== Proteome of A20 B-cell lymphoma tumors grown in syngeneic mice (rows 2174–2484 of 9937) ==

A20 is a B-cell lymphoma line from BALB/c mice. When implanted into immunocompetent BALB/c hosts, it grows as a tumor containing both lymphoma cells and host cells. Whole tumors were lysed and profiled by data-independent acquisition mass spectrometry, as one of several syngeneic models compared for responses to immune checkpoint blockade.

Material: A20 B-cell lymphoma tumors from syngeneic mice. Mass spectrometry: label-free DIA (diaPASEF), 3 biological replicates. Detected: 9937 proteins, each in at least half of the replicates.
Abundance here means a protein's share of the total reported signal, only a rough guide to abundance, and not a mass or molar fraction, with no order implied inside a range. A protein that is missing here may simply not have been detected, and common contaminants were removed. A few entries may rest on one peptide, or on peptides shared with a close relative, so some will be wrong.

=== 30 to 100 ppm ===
Gene name,Description
Abcb1b,ATP-dependent translocase ABCB1
Abhd12,Lysophosphatidylserine lipase ABHD12
Abhd17b,Alpha/beta hydrolase domain-containing protein 17B
Acot8,Acyl-coenzyme A thioesterase 8
Acsl4,Long-chain-fatty-acid--CoA ligase 4
Acsl6,Long-chain-fatty-acid--CoA ligase 6
Acss1,"Acetyl-coenzyme A synthetase 2-like, mitochondrial"
Acy1,Aminoacylase-1
Adam17,Disintegrin and metalloproteinase domain-containing protein 17
Adprh,ADP-ribosylhydrolase ARH1
Agpat5,1-acyl-sn-glycerol-3-phosphate acyltransferase epsilon
Akr7a2,Aflatoxin B1 aldehyde reductase member 2
Akt2,RAC-beta serine/threonine-protein kinase
Aldh6a1,"Methylmalonate-semialdehyde/malonate-semialdehyde dehydrogenase [acylating], mitochondrial"
Alg2,"Alpha-1,3/1,6-mannosyltransferase ALG2"
Alkbh5,RNA demethylase ALKBH5
Ap3b1,AP-3 complex subunit beta-1
Ap3d1,AP-3 complex subunit delta-1
Arl6ip1,ADP-ribosylation factor-like protein 6-interacting protein 1
Armt1,Damage-control phosphatase ARMT1
Ass1,Argininosuccinate synthase
Atg3,Ubiquitin-like-conjugating enzyme ATG3
Atox1,Copper transport protein ATOX1
B4galnt1,"Beta-1,4 N-acetylgalactosaminyltransferase 1"
Banf1,Barrier-to-autointegration factor
Baz1a,Bromodomain adjacent to zinc finger domain protein 1A
Bcat2,"Branched-chain-amino-acid aminotransferase, mitochondrial"
Bckdhb,"2-oxoisovalerate dehydrogenase subunit beta, mitochondrial"
Bnip1,Vesicle transport protein SEC20
Bola2,BolA-like protein 2
Bpnt1,"3'(2'),5'-bisphosphate nucleotidase 1"
Brf2,Transcription factor IIIB 50 kDa subunit
Brk1,Protein BRICK1
Bub1b,Mitotic checkpoint serine/threonine-protein kinase BUB1 beta
Camk4,Calcium/calmodulin-dependent protein kinase type IV
Capn1,Calpain-1 catalytic subunit
Casp1,Caspase-1
Ccdc51,Mitochondrial potassium channel
Cdc16,Cell division cycle protein 16 homolog
Cdc23,Cell division cycle protein 23 homolog
Cdca8,Borealin
Cdk11b,Cyclin-dependent kinase 11B
Cdk5rap3,CDK5 regulatory subunit-associated protein 3
Cdk7,Cyclin-dependent kinase 7
Cdk9,Cyclin-dependent kinase 9
Cdkn2c,Cyclin-dependent kinase 4 inhibitor C
Cenpa,Histone H3-like centromeric protein A
Cenpc,Centromere protein C
Cetn3,Centrin-3
Cggbp1,CGG triplet repeat-binding protein 1
Chek1,Serine/threonine-protein kinase Chk1
Chlsn,Cholesin
Chmp1b1,Charged multivesicular body protein 1B1
Chmp1b2,Charged multivesicular body protein 1B2
Chmp2a,Charged multivesicular body protein 2a
Chordc1,Cysteine and histidine-rich domain-containing protein 1
Ciapin1,Anamorsin
Ckm,Creatine kinase M-type
Clic5,Chloride intracellular channel protein 5
Cmas,N-acylneuraminate cytidylyltransferase
Cmss1,Protein CMSS1
Cmtr1,Cap-specific mRNA (nucleoside-2'-O-)-methyltransferase 1
Coa3,"Cytochrome c oxidase assembly factor 3 homolog, mitochondrial"
Coa7,Cytochrome c oxidase assembly factor 7
Col1a1,Collagen alpha-1(I) chain
Coq7,"NADPH-dependent 3-demethoxyubiquinone 3-hydroxylase, mitochondrial"
Cpt2,"Carnitine O-palmitoyltransferase 2, mitochondrial"
Creb1,Cyclic AMP-responsive element-binding protein 1
Crkl,Crk-like protein
Csnk1d,Casein kinase I isoform delta
Csrp1,Cysteine and glycine-rich protein 1
Cyb5r1,NADH-cytochrome b5 reductase 1
Cyfip1,Cytoplasmic FMR1-interacting protein 1
Cyfip2,Cytoplasmic FMR1-interacting protein 2
Dck,Deoxycytidine kinase
Dctn5,Dynactin subunit 5
Ddx10,Probable ATP-dependent RNA helicase DDX10
Ddx41,Probable ATP-dependent RNA helicase DDX41
Denr,Density-regulated protein
Diaph1,Protein diaphanous homolog 1
Dimt1,Dimethyladenosine transferase
Dlg1,Disks large homolog 1
Dmap1,DNA methyltransferase 1-associated protein 1
Dnajb6,DnaJ homolog subfamily B member 6
Dnajc9,DnaJ homolog subfamily C member 9
Dpm3,Dolichol-phosphate mannosyltransferase subunit 3
Dr1,Protein Dr1
Dynlrb1,Dynein light chain roadblock-type 1
Eif2ak4,eIF-2-alpha kinase GCN2
Elapor1,Endosome/lysosome-associated apoptosis and autophagy regulator 1
Entpd1,Ectonucleoside triphosphate diphosphohydrolase 1
Eps8l1,Epidermal growth factor receptor kinase substrate 8-like protein 1
Esyt2,Extended synaptotagmin-2
Fam98a,Protein FAM98A
Fkbp5,Peptidyl-prolyl cis-trans isomerase FKBP5
Fkbp8,Peptidyl-prolyl cis-trans isomerase FKBP8
Foxk1,Forkhead box protein K1
Gbp1,Guanylate-binding protein 1
Glipr2,Golgi-associated plant pathogenesis-related protein 1
Gm2a,Ganglioside GM2 activator
Gmppb,Mannose-1-phosphate guanylyltransferase catalytic subunit beta
Gna11,Guanine nucleotide-binding protein subunit alpha-11
Gnl3,Guanine nucleotide-binding protein-like 3
Gnpnat1,Glucosamine 6-phosphate N-acetyltransferase
Gpaa1,GPI-anchor transamidase component GPAA1
Grsf1,G-rich sequence factor 1
Gsdmd,Gasdermin-D
Gtf2a1,Transcription initiation factor IIA subunit 1
Gtf2e1,General transcription factor IIE subunit 1
Gtf2f1,General transcription factor IIF subunit 1
Gtf2f2,General transcription factor IIF subunit 2
H1-1,Histone H1.1
Hdac2,Histone deacetylase 2
Hddc2,5'-deoxynucleotidase HDDC2
Hgh1,Protein HGH1 homolog
Hip1r,Huntingtin-interacting protein 1-related protein
Hsdl2,Hydroxysteroid dehydrogenase-like protein 2
Igkc,Immunoglobulin kappa constant
Iigp1,Interferon-inducible GTPase 1
Impa2,Inositol monophosphatase 2
IntS13,Integrator complex subunit 13
Ints14,Integrator complex subunit 14
Irf3,Interferon regulatory factor 3
Isoc1,Isochorismatase domain-containing protein 1
Itga11,Integrin alpha-11
Itih3,Inter-alpha-trypsin inhibitor heavy chain H3
Itpr1,"Inositol 1,4,5-trisphosphate-gated calcium channel ITPR1"
Itpr3,"Inositol 1,4,5-trisphosphate-gated calcium channel ITPR3"
Itsn2,Intersectin-2
Ivns1abp,Influenza virus NS1A-binding protein homolog
Iws1,Protein IWS1 homolog
Jagn1,Protein jagunal homolog 1
Kdm1a,Lysine-specific histone demethylase 1A
Kng1,Kininogen-1
Ktn1,Kinectin
Lactb,"Serine beta-lactamase-like protein LACTB, mitochondrial"
Lamb1,Laminin subunit beta-1
Lamp2,Lysosome-associated membrane glycoprotein 2
Lamtor2,Ragulator complex protein LAMTOR2
Las1l,Ribosomal biogenesis protein LAS1L
Lig3,DNA ligase 3
Lmbrd1,Lysosomal cobalamin transport escort protein LMBD1
Lrch1,Leucine-rich repeat and calponin homology domain-containing protein 1
Lypla2,Acyl-protein thioesterase 2
Lyrm2,LYR motif-containing protein 2
Lyrm4,LYR motif-containing protein 4
Macf1,"Microtubule-actin cross-linking factor 1, isoforms 1/2/3/4"
Man2a2,Alpha-mannosidase 2x
Mboat7,Membrane-bound acylglycerophosphatidylinositol O-acyltransferase MBOAT7
Mccc2,"Methylcrotonoyl-CoA carboxylase beta chain, mitochondrial"
Mesd,LRP chaperone MESD
Metap1,Methionine aminopeptidase 1
Mfap1a/Mfap1b,Microfibrillar-associated protein 1A
Mfge8,Lactadherin
Mfsd10,Major facilitator superfamily domain-containing protein 10
Mgat1,"Alpha-1,3-mannosyl-glycoprotein 2-beta-N-acetylglucosaminyltransferase"
Mpst,3-mercaptopyruvate sulfurtransferase
Mre11,Double-strand break repair protein MRE11
Mri1,Methylthioribose-1-phosphate isomerase
Mrpl17,Large ribosomal subunit protein bL17m
Mrpl19,Large ribosomal subunit protein bL19m
Mrpl4,Large ribosomal subunit protein uL4m
Mrpl40,Large ribosomal subunit protein mL40
Mrpl45,Large ribosomal subunit protein mL45
Mrpl53,Large ribosomal subunit protein mL53
Mrps11,Small ribosomal subunit protein uS11m
Mrps17,Small ribosomal subunit protein uS17m
Mrps21,Small ribosomal subunit protein bS21m
Mrps28,Small ribosomal subunit protein bS1m
Msto1,Protein misato homolog 1
Mt-Cyb,Cytochrome b
Mtap,S-methyl-5'-thioadenosine phosphorylase
Myl4,Myosin light chain 4
Myo5a,Unconventional myosin-Va
Naga,Alpha-N-acetylgalactosaminidase
Naxd,ATP-dependent (S)-NAD(P)H-hydrate dehydratase
Ncaph,Condensin complex subunit 2
Ncf2,Neutrophil cytosol factor 2
Ndc1,Nucleoporin NDC1
Ndufa12,NADH dehydrogenase [ubiquinone] 1 alpha subcomplex subunit 12
Ndufaf3,NADH dehydrogenase [ubiquinone] 1 alpha subcomplex assembly factor 3
Ndufb1,NADH dehydrogenase [ubiquinone] 1 beta subcomplex subunit 1
Nid2,Nidogen-2
Nipsnap1,Protein NipSnap homolog 1
Nipsnap2,Protein NipSnap homolog 2
Nisch,Nischarin
Nln,"Neurolysin, mitochondrial"
Nop16,Nucleolar protein 16
Nptn,Neuroplastin
Nrf1,Nuclear respiratory factor 1
Nsun5,28S rRNA (cytosine-C(5))-methyltransferase
Nt5c2,Cytosolic purine 5'-nucleotidase
Nubp1,Cytosolic Fe-S cluster assembly factor NUBP1
Nudcd1,NudC domain-containing protein 1
Os9,Protein OS-9
Osgep,tRNA N6-adenosine threonylcarbamoyltransferase
P4ha1,Prolyl 4-hydroxylase subunit alpha-1
Pcyox1,Prenylcysteine oxidase 1
Pde12,"2',5'-phosphodiesterase 12"
Pecr,Peroxisomal trans-2-enoyl-CoA reductase
Pex14,Peroxisomal membrane protein PEX14
Pfn2,Profilin-2
Pggt1b,Geranylgeranyl transferase type-1 subunit beta
Phip,PH-interacting protein
Pi4k2a,Phosphatidylinositol 4-kinase type 2-alpha
Picalm,Phosphatidylinositol-binding clathrin assembly protein
Pigs,GPI-anchor transamidase component PIGS
Pigu,GPI-anchor transamidase component PIGU
Pik3r4,Phosphoinositide 3-kinase regulatory subunit 4
Pin1,Peptidyl-prolyl cis-trans isomerase NIMA-interacting 1
Plbd1,Phospholipase B-like 1
Plod3,Multifunctional procollagen lysine hydroxylase and glycosyltransferase LH3
Pmm2,Phosphomannomutase 2
Pnkp,Bifunctional polynucleotide phosphatase/kinase
Pold1,DNA polymerase delta catalytic subunit
Polr1f,DNA-directed RNA polymerase I subunit RPA43
Polr2g,DNA-directed RNA polymerase II subunit RPB7
Polr2i,DNA-directed RNA polymerase II subunit RPB9
Polr2j,DNA-directed RNA polymerase II subunit RPB11
Ppm1b,Protein phosphatase 1B
Ppp3ca,Protein phosphatase 3 catalytic subunit alpha
Prickle1,Prickle-like protein 1
Prim1,DNA primase small subunit
Prkaa1,5'-AMP-activated protein kinase catalytic subunit alpha-1
Prpf38b,Pre-mRNA-splicing factor 38B
Psmg1,Proteasome assembly chaperone 1
Pura,Transcriptional activator protein Pur-alpha
Pycr3,Pyrroline-5-carboxylate reductase 3
Rab35,Ras-related protein Rab-35
Rab5a,Ras-related protein Rab-5A
Rab9a,Ras-related protein Rab-9A
Rad50,DNA repair protein RAD50
Rbm5,RNA-binding protein 5
Reep4,Receptor expression-enhancing protein 4
Rfc5,Replication factor C subunit 5
Rhot2,Mitochondrial Rho GTPase 2
Rmdn3,Regulator of microtubule dynamics protein 3
Rnf126,E3 ubiquitin-protein ligase RNF126
Rpa2,Replication protein A 32 kDa subunit
Rragb,Ras-related GTP-binding protein B
Rragd,Ras-related GTP-binding protein D
Rras,Ras-related protein R-Ras
Rsu1,Ras suppressor protein 1
S100a9,Protein S100-A9
Scamp3,Secretory carrier-associated membrane protein 3
Scarb2,Lysosome membrane protein 2
Sco2,"Protein SCO2 homolog, mitochondrial"
Scrib,Protein scribble homolog
Sdad1,Protein SDA1 homolog
Sec23a,Protein transport protein Sec23A
Sec23ip,SEC23-interacting protein
Selenof,Selenoprotein F
Sephs1,"Selenide, water dikinase 1"
Sipa1,Signal-induced proliferation-associated protein 1
Slc16a3,Monocarboxylate transporter 4
Smc5,Structural maintenance of chromosomes protein 5
Smcr8,Guanine nucleotide exchange protein SMCR8
Spr,Sepiapterin reductase
Sptlc1,Serine palmitoyltransferase 1
Srbd1,S1 RNA-binding domain-containing protein 1
Srpk1,SRSF protein kinase 1
Ssr2,Translocon-associated protein subunit beta
Stat6,Signal transducer and transcription activator 6
Stk24,Serine/threonine-protein kinase 24
Stoml3,Stomatin-like protein 3
Strbp,Spermatid perinuclear RNA-binding protein
Stx12,Syntaxin-12
Suz12,Polycomb protein Suz12
Taf9,Transcription initiation factor TFIID subunit 9
Terf2,Telomeric repeat-binding factor 2
Thoc7,THO complex subunit 7 homolog
Tigd5,Tigger transposable element derived 5
Timm29,Mitochondrial import inner membrane translocase subunit Tim29
Timm9,Mitochondrial import inner membrane translocase subunit Tim9
Tinf2,TERF1-interacting nuclear factor 2
Tmed4,Transmembrane emp24 domain-containing protein 4
Tmem126a,Transmembrane protein 126A
Tmem167a,Protein kish-A
Tram1,Translocating chain-associated membrane protein 1
Trappc3,Trafficking protein particle complex subunit 3
Trip13,Pachytene checkpoint protein 2 homolog
Trmt10c,tRNA methyltransferase 10 homolog C
Tspo,Translocator protein
Tsr1,Pre-rRNA-processing protein TSR1 homolog
Ttr,Transthyretin
Tubb6,Tubulin beta-6 chain
Tubg1,Tubulin gamma-1 chain
Twf1,Twinfilin-1
Txndc12,Thioredoxin domain-containing protein 12
Txnrd2,"Thioredoxin reductase 2, mitochondrial"
Uba3,NEDD8-activating enzyme E1 catalytic subunit
Ubfd1,Ubiquitin domain-containing protein UBFD1
Ubr5,E3 ubiquitin-protein ligase UBR5
Ubxn7,UBX domain-containing protein 7
Ufc1,Ubiquitin-fold modifier-conjugating enzyme 1
Uhrf1,E3 ubiquitin-protein ligase UHRF1
Unc119b,Protein unc-119 homolog B
Uqcc2,Ubiquinol-cytochrome c reductase complex assembly factor 2
Usp4,Ubiquitin carboxyl-terminal hydrolase 4
Utp11,Probable U3 small nucleolar RNA-associated protein 11
Utp14a,U3 small nucleolar RNA-associated protein 14 homolog A
Utp25,U3 small nucleolar RNA-associated protein 25 homolog
Vac14,Protein VAC14 homolog
Vcam1,Vascular cell adhesion protein 1
Vps33a,Vacuolar protein sorting-associated protein 33A
Wbp11,WW domain-binding protein 11
Wdr48,WD repeat-containing protein 48
Wnk1,Serine/threonine-protein kinase WNK1
Yy1,Transcriptional repressor protein YY1
Zfr,Zinc finger RNA-binding protein
Znf706,Zinc finger protein 706